## CHLRE_07g334350v5 – Aminoglycoside phosphotransferase domain-containing protein, Chlamydomonas reinhardtii

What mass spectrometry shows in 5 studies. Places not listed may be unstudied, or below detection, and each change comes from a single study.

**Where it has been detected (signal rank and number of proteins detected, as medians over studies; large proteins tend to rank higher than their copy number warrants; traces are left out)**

- cultured cells | #2600 of 5300 (4 studies, 800 to 4300)

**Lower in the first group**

- stt7 knockout vs wild type — Chlamydomonas reinhardtii cells — 2.2× (n=4)

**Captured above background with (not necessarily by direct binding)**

- HA-tagged uL5 pull-down (chloramphenicol) vs untagged control pull-down — anti-HA pull-downs from Chlamydomonas reinhardtii cells — quantified only in uL5 chloramphenicol (n=3)